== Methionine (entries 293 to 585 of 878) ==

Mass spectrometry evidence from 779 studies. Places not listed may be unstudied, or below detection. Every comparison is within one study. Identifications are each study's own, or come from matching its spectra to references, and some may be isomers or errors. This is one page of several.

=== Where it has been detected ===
BIN-67 cells (Homo sapiens) — 1 study
UOK262 cells (Homo sapiens) — 1 study
A549 cells (Homo sapiens with Rickettsia parkeri) — 1 study
kidney perfusate (Homo sapiens) — 1 study
amniotic fluid (Homo sapiens) — 1 study
inferior temporal gyrus (Homo sapiens) — 1 study
ICC21 cells (Homo sapiens) — 1 study
prostate tumor xenograft (Homo sapiens with Mus musculus) — 1 study
peripheral blood mononuclear cells (Homo sapiens) — 1 study
tumor-associated myeloid cells (Homo sapiens) — 1 study
colorectal cancer cells (Homo sapiens) — 1 study
esophagus (Homo sapiens) — 1 study
KURAMOCHI cells (Homo sapiens) — 1 study
cortical organoids (Homo sapiens) — 1 study
CD8 CAR-T cells (Homo sapiens) — 1 study
primary tumor (Homo sapiens) — 1 study
metastatic tumor (Homo sapiens) — 1 study
tear fluid (Homo sapiens) — 1 study
glioblastoma cells (Homo sapiens) — 1 study
JHOC-5 cells (Homo sapiens) — 1 study
skin-derived cells (Homo sapiens) — 1 study
BT-474 cells (Homo sapiens) — 1 study
CAL-120 cells (Homo sapiens) — 1 study
HCC1806 cells (Homo sapiens) — 1 study
Hs 578T cells (Homo sapiens) — 1 study
SUM159PT cells (Homo sapiens) — 1 study
pulmonary artery smooth muscle cells (Homo sapiens) — 1 study
MDA-MB-453 cells (Homo sapiens) — 1 study
lymphoblastoid cells (Homo sapiens) — 1 study
iPSC-derived cardiomyocytes (Homo sapiens) — 1 study
lung tumor (Homo sapiens) — 1 study
T cells (Homo sapiens) — 1 study
MIA PaCa-2 cells (Homo sapiens) — 1 study
iPSC-derived microglia (Homo sapiens) — 1 study
red blood cells (Homo sapiens with Plasmodium falciparum) — 1 study
A375-VR cells (Homo sapiens) — 1 study
red blood cells (Homo sapiens with Babesia divergens) — 1 study
MCF10A cells (Homo sapiens) — 1 study
IMR-90 cells (Homo sapiens) — 1 study
H1299 cells (Homo sapiens) — 1 study
A-498 cells (Homo sapiens) — 1 study
UMRC-2 cells (Homo sapiens) — 1 study
UMRC-6 cells (Homo sapiens) — 1 study
clear cell renal cell carcinoma (Homo sapiens) — 1 study
kidney (Homo sapiens) — 1 study
right atrium (Homo sapiens) — 1 study
cerebral cortex (Homo sapiens) — 1 study
lymphoblastoid cell lines (Homo sapiens) — 1 study
neural progenitor cells (Homo sapiens) — 1 study
iPSC-derived neural progenitor cells (Homo sapiens) — 1 study
iPSC-derived forebrain neurons (Homo sapiens) — 1 study
143B cells (Homo sapiens) — 1 study
143B cells (Homo sapiens with Saccharomyces cerevisiae) — 1 study
NALM-6 cells (Homo sapiens) — 1 study
REH cells (Homo sapiens) — 1 study
MDS-L cells (Homo sapiens) — 1 study
SEM cells from CNS (Homo sapiens) — 1 study
whole insects (Insecta) — 1 study
edible part (Lactuca sativa) — 1 study
seed (Lens culinaris) — 1 study
liver (Macaca fascicularis) — 1 study
hepatic portal vein serum (Macaca fascicularis) — 1 study
blood plasma (Macaca mulatta) — 1 study
edible part (Malus domestica) — 1 study
fruit (Malus domestica) — 1 study
plant tissue (Manihot esculenta) — 1 study
cultured cells (Mastigocladus laminosus) — 1 study
pupa (Megachile rotundata) — 1 study
juvenile (Metacarcinus magister) — 1 study
blood plasma (Mirounga angustirostris) — 1 study
cultured cells (Mortierella alpina) — 1 study
gut (Mus musculus) — 1 study
mesenteric lymph node (Mus musculus) — 1 study
eye organoids (Mus musculus) — 1 study
ileal contents (Mus musculus) — 1 study
pulmonary artery (Mus musculus) — 1 study
small intestinal content (Mus musculus) — 1 study
trachea (Mus musculus) — 1 study
fetal intestine (Mus musculus) — 1 study
ileum (Mus musculus) — 1 study
jejunum (Mus musculus) — 1 study
urinary bladder (Mus musculus) — 1 study
ovary (Mus musculus) — 1 study
cervix (Mus musculus) — 1 study
uterus (Mus musculus) — 1 study
vagina (Mus musculus) — 1 study
natural killer cells (Mus musculus) — 1 study
epididymal white adipose tissue (Mus musculus) — 1 study
pre-B cells (Mus musculus) — 1 study
hindbrain (Mus musculus) — 1 study
induced pluripotent stem cells (Mus musculus) — 1 study
embryonic stem cells (Mus musculus) — 1 study
feces (Mus musculus with Bacteroides acidifaciens) — 1 study
feces (Mus musculus with Clostridia) — 1 study
feces (Mus musculus with Escherichia coli) — 1 study
glioblastoma neurospheres (Mus musculus) — 1 study
RAW264.7 cells (Mus musculus) — 1 study
RAW264.7 cells (Mus musculus with murine norovirus 1) — 1 study
hypothalamus (Mus musculus) — 1 study
nucleus accumbens (Mus musculus) — 1 study
heart left ventricle (Mus musculus) — 1 study
cecal contents (Mus musculus with Clostridioides difficile) — 1 study
blood serum (Mus musculus with Pseudomonas aeruginosa) — 1 study
C2C12 myoblasts (Mus musculus) — 1 study
kidney cortex (Mus musculus) — 1 study
anterior cortex (Mus musculus) — 1 study
soft tissue sarcoma (Mus musculus) — 1 study
cecal contents (Mus musculus with Bacteroides thetaiotaomicron with Clostridium sporogenes with Escherichia coli) — 1 study
cecal contents (Mus musculus with Bacteroides thetaiotaomicron with Clostridium sporogenes with Escherichia coli with Clostridioides difficile) — 1 study
cecal contents (Mus musculus with Bacteroides thetaiotaomicron with Collinsella aerofaciens with Eubacterium rectale with Parabacteroides distasonis with Edwardsiella tarda) — 1 study
cecal contents (Mus musculus with Bacteroides thetaiotaomicron with Collinsella aerofaciens with Eubacterium rectale with Parabacteroides distasonis with Edwardsiella tarda with Clostridium sporogenes) — 1 study
cecal contents (Mus musculus with Bacteroides thetaiotaomicron) — 1 study
cecal contents (Mus musculus with Citrobacter portucalensis) — 1 study
feces (Mus musculus with Bacteroides thetaiotaomicron with Collinsella aerofaciens with Eubacterium rectale with Parabacteroides distasonis with Edwardsiella tarda) — 1 study
feces (Mus musculus with Bacteroides thetaiotaomicron with Collinsella aerofaciens with Eubacterium rectale with Parabacteroides distasonis with Edwardsiella tarda with Clostridium sporogenes) — 1 study
feces (Mus musculus with Bacteroides thetaiotaomicron) — 1 study
feces (Mus musculus with Anaerostipes sp.) — 1 study
feces (Mus musculus with Citrobacter portucalensis) — 1 study
blood serum (Mus musculus with Bacteroides thetaiotaomicron with Collinsella aerofaciens with Eubacterium rectale with Parabacteroides distasonis with Edwardsiella tarda) — 1 study
blood serum (Mus musculus with Bacteroides thetaiotaomicron with Collinsella aerofaciens with Eubacterium rectale with Parabacteroides distasonis with Edwardsiella tarda with Clostridium sporogenes) — 1 study
blood serum (Mus musculus with Bacteroides thetaiotaomicron) — 1 study
blood serum (Mus musculus with Clostridium sporogenes) — 1 study
blood serum (Mus musculus with Anaerostipes sp.) — 1 study
blood serum (Mus musculus with Citrobacter portucalensis) — 1 study
urine (Mus musculus with Bacteroides thetaiotaomicron with Collinsella aerofaciens with Eubacterium rectale with Parabacteroides distasonis with Edwardsiella tarda) — 1 study
urine (Mus musculus with Bacteroides thetaiotaomicron with Collinsella aerofaciens with Eubacterium rectale with Parabacteroides distasonis with Edwardsiella tarda with Clostridium sporogenes) — 1 study
urine (Mus musculus with Bacteroides thetaiotaomicron) — 1 study
urine (Mus musculus with Citrobacter portucalensis) — 1 study
blood plasma (Mus musculus with Plasmodium chabaudi) — 1 study
podocytes (Mus musculus) — 1 study
macrophages (Mus musculus) — 1 study
macrophages (Mus musculus with Homo sapiens) — 1 study
peritoneal macrophages (Mus musculus with Homo sapiens) — 1 study
stress erythroid progenitors (Mus musculus) — 1 study
red blood cells (Mus musculus) — 1 study
skeletal muscle (tibialis anterior) (Mus musculus) — 1 study
skeletal muscle (upper arm) (Mus musculus) — 1 study
4T1 cells (Mus musculus) — 1 study
cecum (Mus musculus with Escherichia coli) — 1 study
hematopoietic stem and progenitor cells (Mus musculus) — 1 study
tumor-infiltrating neutrophils (Mus musculus) — 1 study
cecum (Mus musculus with microbial community) — 1 study
intestinal epithelial cells (Mus musculus) — 1 study
Fh1fl/fl cells (Mus musculus) — 1 study
Fh1-/- cells (Mus musculus) — 1 study
kidney epithelial cells (Mus musculus) — 1 study
subcutaneous adipose tissue (Mus musculus) — 1 study
mesenchymal stem cells (Mus musculus) — 1 study
spleen B cells (Mus musculus) — 1 study
hypothalamus neurons (Mus musculus) — 1 study
lung airways (Mus musculus) — 1 study
tumor-associated myeloid cells (Mus musculus) — 1 study
blood CD8+ T cells (Mus musculus) — 1 study
spleen and lymph node CD8+ T cells (Mus musculus) — 1 study
cecal contents (Mus musculus with Eggerthella lenta) — 1 study
large intestine contents (Mus musculus) — 1 study
large intestine contents (Mus musculus with Eggerthella lenta) — 1 study
small intestine contents (Mus musculus with Eggerthella lenta) — 1 study
dorsal vagal complex (Mus musculus) — 1 study
choroid plexus (Mus musculus) — 1 study
spleen macrophages (Mus musculus) — 1 study
liver macrophages (Mus musculus) — 1 study
dorsal root ganglion (Mus musculus) — 1 study
cultured kidney cells (Mus musculus) — 1 study
fetal heart (Mus musculus) — 1 study
fetal liver (Mus musculus) — 1 study
HY19636 cells (Mus musculus) — 1 study
MEL cells (Mus musculus) — 1 study
erythroid progenitor cells (Mus musculus) — 1 study
embryonic liver (Mus musculus) — 1 study
embryonic cerebrospinal fluid (Mus musculus) — 1 study
colon mucosa (Mus musculus) — 1 study
extraocular muscle (Mus musculus) — 1 study
CAR-T cells (Mus musculus) — 1 study
CD8 CAR-T cells (Mus musculus) — 1 study
bladder (Mus musculus) — 1 study
pancreas (Mus musculus) — 1 study
thymus (Mus musculus) — 1 study
tongue (Mus musculus) — 1 study
microglia (Mus musculus) — 1 study
stomach contents (Mus musculus) — 1 study
proximal small intestine contents (Mus musculus) — 1 study
mid small intestine contents (Mus musculus) — 1 study
distal small intestine contents (Mus musculus) — 1 study
white adipose tissue (Mus musculus) — 1 study
amygdala (Mus musculus) — 1 study
feces (Mus musculus with Limosilactobacillus reuteri) — 1 study
bone marrow-derived macrophages (Mus musculus with Escherichia coli) — 1 study
Pfa1 cells (Mus musculus) — 1 study
extensor digitorum longus muscle (Mus musculus) — 1 study
lung tumor-derived cell lines (Mus musculus) — 1 study
MPNST cell lines (Mus musculus) — 1 study
3T3-L1 cells (Mus musculus) — 1 study
HY15549 cells (Mus musculus) — 1 study
astrocytes (Mus musculus) — 1 study
portal vein plasma (Mus musculus) — 1 study
small cell lung cancer cells (Mus musculus) — 1 study
T cells (Mus musculus) — 1 study
splenic Tfh cells (Mus musculus) — 1 study
small intestine lumen (Mus sp.) — 1 study
large intestine lumen (Mus sp.) — 1 study
edible part (Musa acuminata) — 1 study
cultured cells (Navicula perminuta) — 1 study
leaf (Nicotiana benthamiana) — 1 study
edible part (Ocimum basilicum) — 1 study
leaf (Ocimum basilicum) — 1 study
blood serum (Oncorhynchus mykiss) — 1 study
skeletal muscle (Oryctolagus cuniculus) — 1 study
caryopsis (Oryza sativa) — 1 study
grain (Oryza sativa) — 1 study
mixed tissues (Oryza sativa) — 1 study
whole plant (Oryza sativa) — 1 study
flag leaf (Oryza sativa) — 1 study
rumen fluid (Ovis aries) — 1 study
blood (Papio) — 1 study
plant tissue (Passiflora edulis) — 1 study
coral (Pavona decussata) — 1 study
cultured cells (Penicillium sp.) — 1 study
edible part (Phaseolus vulgaris) — 1 study
plant tissue (Pinellia ternata) — 1 study
leaf (Piper methysticum) — 1 study
red blood cells (Plasmodium falciparum with Homo sapiens) — 1 study
cultured cells (Plasmodium falciparum) — 1 study
infected red blood cells (Plasmodium falciparum) — 1 study
plant tissue (Platycodon grandiflorus) — 1 study
plant tissue (Pleuropterus multiflorus) — 1 study
plant tissue (Polygonatum cyrtonema) — 1 study
leaf (Populus tremula x Populus tremuloides) — 1 study
cultured cells (Porphyromonas gingivalis) — 1 study
cultured cells (Pseudomonas aeruginosa) — 1 study
duodenum (Rattus norvegicus) — 1 study
ileum (Rattus norvegicus) — 1 study
brain (Rattus norvegicus) — 1 study
kidney cortex (Rattus norvegicus) — 1 study
kidney outer medulla (Rattus norvegicus) — 1 study
urine (Rattus norvegicus) — 1 study
amniotic fluid (Rattus norvegicus) — 1 study
retina (Rattus norvegicus) — 1 study
renal medulla (Rattus norvegicus) — 1 study
cecum (Rattus norvegicus) — 1 study
H9c2 cells (Rattus norvegicus) — 1 study
esophageal epithelium (Rattus norvegicus) — 1 study
gastrocnemius muscle (Rattus norvegicus) — 1 study
kidney (Rattus norvegicus) — 1 study
brown adipose tissue (Rattus norvegicus) — 1 study
white adipose tissue (Rattus norvegicus) — 1 study
cortex (Rattus norvegicus) — 1 study
skeletal muscle (vastus lateralis) (Rattus norvegicus) — 1 study
adrenal gland (Rattus norvegicus) — 1 study
colon (Rattus norvegicus) — 1 study
spleen (Rattus norvegicus) — 1 study
ovary (Rattus norvegicus) — 1 study
small intestine (Rattus norvegicus) — 1 study
vena cava (Rattus norvegicus) — 1 study
cerebrospinal fluid (Rattus norvegicus) — 1 study
cerebral cortex (Rattus norvegicus) — 1 study
mesenchymal stem cells (Rattus norvegicus) — 1 study
plant tissue (Rostellularia procumbens) — 1 study
mixed tissues (Sagittaria trifolia) — 1 study
cultured cells (Salmonella enterica subsp. enterica serovar Typhimurium) — 1 study
plant tissue (Scutellaria barbata) — 1 study
ovary (Solanum lycopersicum) — 1 study
fruit endocarp (Solanum lycopersicum) — 1 study
fruit locular tissue (Solanum lycopersicum) — 1 study
fruit mesocarp (Solanum lycopersicum) — 1 study
fruit skin (Solanum lycopersicum) — 1 study
seed (Solanum lycopersicum with Solanum pimpinellifolium) — 1 study
edible part (Solanum lycopersicum) — 1 study
fruit (Solanum lycopersicum) — 1 study
french fries (Solanum tuberosum) — 1 study
tuber skin (Solanum tuberosum with Colletotrichum coccodes) — 1 study
edible part (Solanum tuberosum) — 1 study
several tissues (Solidago canadensis) — 1 study
edible part (Spinacia oleracea) — 1 study
midgut contents (Spodoptera frugiperda) — 1 study
plant tissue (Stemona japonica) — 1 study
cultured cells (Streptococcus gordonii) — 1 study
cultured cells (Streptococcus oralis) — 1 study
feces (Sus scrofa) — 1 study
feces (Sus scrofa with Escherichia coli) — 1 study
skeletal muscle (Sus scrofa) — 1 study
kidney perfusate (Sus scrofa) — 1 study
urine (Sus scrofa) — 1 study
cultured cells (Synechocystis sp. PCC 6803) — 1 study
blood plasma (Tamiasciurus hudsonicus) — 1 study
whole plant (Taraxacum mongolicum) — 1 study
cultured cells (Toxoplasma gondii) — 1 study
cultured cells (Trichormus variabilis) — 1 study
grain (Triticum aestivum) — 1 study
flag leaf (Triticum aestivum) — 1 study
cultured cells (Trypanosoma brucei brucei) — 1 study
plant tissue (Vachellia farnesiana) — 1 study
cultured cells (Veillonella parvula) — 1 study